== PF3D7_1474900 Trailer hitch homolog, putative, Plasmodium falciparum [Q8IK89] ==

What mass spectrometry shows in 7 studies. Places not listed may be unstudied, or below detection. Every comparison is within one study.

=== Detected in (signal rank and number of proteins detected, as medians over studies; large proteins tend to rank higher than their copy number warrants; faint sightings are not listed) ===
  stage V gametocytes; no. 90 of 2300 (1 study)
  gametocytes; no. 200 of 4300 (1 study)
  cultured cells; no. 670 of 3800 (2 studies, 270 to 1100)
  cultured cells (Plasmodium falciparum with Homo sapiens); no. 760 of 2500 (1 study)
  asexual blood stage (Plasmodium falciparum with Homo sapiens); no. 1200 of 5900 (1 study)

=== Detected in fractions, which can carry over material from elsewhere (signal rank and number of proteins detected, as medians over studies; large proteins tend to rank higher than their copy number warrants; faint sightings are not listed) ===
  gametocytes, 45-60% sucrose fraction; no. 210 of 1700 (1 study)
  gametocytes, 35-45% sucrose fraction; no. 290 of 1700 (1 study)
  gametocytes, 25-35% sucrose fraction; no. 330 of 1600 (1 study)

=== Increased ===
  DPL deletion vs wild type, day 9 — Plasmodium falciparum IGP2 gametocytes in cultured human red blood cells — 1.6x (n=4)

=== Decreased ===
  GID2 knockout vs wild type — Plasmodium falciparum parasites in cultured human red blood cells, whole cell lysate — 1.8x (n=5)
  GD1 knockout vs wild type, day 3 — Plasmodium falciparum gametocytes in cultured human red blood cells — 1.6x (n=5)
  GD1 knockout vs wild type, day 5 — Plasmodium falciparum gametocytes in cultured human red blood cells — 3.5x (n=5)

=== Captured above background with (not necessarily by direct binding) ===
  Md1-TurboID with biotin vs untagged wild type — streptavidin pull-downs from Plasmodium falciparum NF54 gametocytes — 2.8x (n=3)